Phosphodiesterase (Pde4b) in Mus musculus

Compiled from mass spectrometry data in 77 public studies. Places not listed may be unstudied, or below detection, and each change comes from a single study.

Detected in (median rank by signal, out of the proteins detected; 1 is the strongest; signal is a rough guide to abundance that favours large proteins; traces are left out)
- thalamus  rank 1600 of 8800 (1 study)
- Purkinje cells  rank 1000 of 2600 (1 study)
- striatum  rank 1500 of 5100 (5 studies, 1100 to 2300)
- olfactory bulb  rank 1700 of 5200 (2 studies, 1100 to 2200)
- prefrontal cortex  rank 1900 of 5600 (4 studies, 1300 to 2600)
- brain  rank 2100 of 5900 (23 studies, middle half 1700 to 3300)
- cerebellum  rank 1900 of 4800 (6 studies, 1400 to 2400)
- hypothalamus  rank 2200 of 6200 (4 studies, 1700 to 2500)
- heart left ventricle  rank 2300 of 5100 (1 study)
- primary neurons  rank 3100 of 9200 (1 study)
- forebrain  rank 2800 of 7600 (1 study)
- cerebral cortex  rank 2600 of 6300 (7 studies, 1100 to 3800)
- hippocampus  rank 2700 of 6200 (14 studies, middle half 2200 to 3100)
- cortex  rank 2400 of 4200 (1 study)
- cortical neurons  rank 3200 of 7300 (2 studies, 2600 to 3900)
- kidney  rank 3900 of 11000 (1 study)
- dentate gyrus  rank 2700 of 4700 (1 study)
- MIN6 cells  rank 3600 of 8300 (1 study)
- midbrain  rank 3000 of 5100 (1 study)
- heart  rank 3200 of 4900 (1 study)
- nucleus accumbens  rank 3600 of 5400 (1 study)
- liver sinusoidal endothelial cells  rank 4300 of 6500 (1 study)

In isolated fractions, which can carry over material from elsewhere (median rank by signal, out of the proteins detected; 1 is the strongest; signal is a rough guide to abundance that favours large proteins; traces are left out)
- gonadal white adipocytes, culture medium  rank 960 of 6900 (1 study)
- cerebral cortex, synaptoneurosomes  rank 1100 of 8600 (1 study)
- brain and spinal cord, myelin  rank 1000 of 4400 (1 study)
- spinal cord, insoluble fraction  rank 1000 of 3800 (1 study)
- striatum, synaptosomes  rank 1700 of 7800 (1 study)

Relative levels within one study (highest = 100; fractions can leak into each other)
- brain 100, kidney 17, liver 15
- brain 100, kidney 49, liver 47

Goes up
- brain of C57BL/6J mice; 4 weeks vs 1 week of age: 2.1-fold (n=9)
- allograft tumors of mouse melanoma cells grown in C57BL/6 mice; Ndufs4 knockout vs non-targeting control: 2.1-fold (n=4)
- in vitro polarised CD4+ T cells from spleen and lymph nodes of mice; pathogenic Th2 (TSLP + anti-GITR) vs classical Th2 polarisation, in HDAC1 knockout cells: 2.1-fold (n=4)

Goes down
- medium conditioned for 24 h by gonadal white adipose tissue adipocytes from high-fat-diet-fed mice; medium from Atg7 knockout adipocytes vs medium from wild type adipocytes, both on high-fat diet: 2.7-fold (n=4)
- heart tissue of mice; heterozygous Chchd10 mutant knock-in vs wild type: 1.8-fold (n=4)

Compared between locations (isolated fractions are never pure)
- Mus musculus; isolated brain endothelial cells vs full brain tissue: 52-fold lower (n=4)
- Mus musculus; cranial vs spinal motor neurons, both untreated at 0 h: 2.1-fold higher (n=2)
- Mus musculus; kidney vs brain: 5.8-fold lower (n=2)
- Mus musculus; kidney vs brain: 2.1-fold lower (n=2)
- Mus musculus; liver vs brain: 6.7-fold lower (n=2)
- Mus musculus; liver vs brain: 2.2-fold lower (n=2)

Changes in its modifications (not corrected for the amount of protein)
- S197 phosphorylation (E9PVU7): cultured hippocampal neurons from mouse embryos (DIV21); high KCl (56 mM, 5 min) vs low KCl (5.6 mM, 5 min): 1.7-fold lower (n=4)
- S42 phosphorylation (Q8VBU5): cultured hippocampal neurons from mouse embryos (DIV21); high KCl (56 mM, 5 min) vs low KCl (5.6 mM, 5 min): 1.8-fold lower (n=4)
- S732 phosphorylation (B1AWC9): cultured hippocampal neurons from mouse embryos (DIV21); high KCl (56 mM, 5 min) vs low KCl (5.6 mM, 5 min): 2.2-fold lower (n=4)
- T41 phosphorylation (Q8VBU5): cultured hippocampal neurons from mouse embryos (DIV21); high KCl (56 mM, 5 min) vs low KCl (5.6 mM, 5 min): 1.6-fold lower (n=4)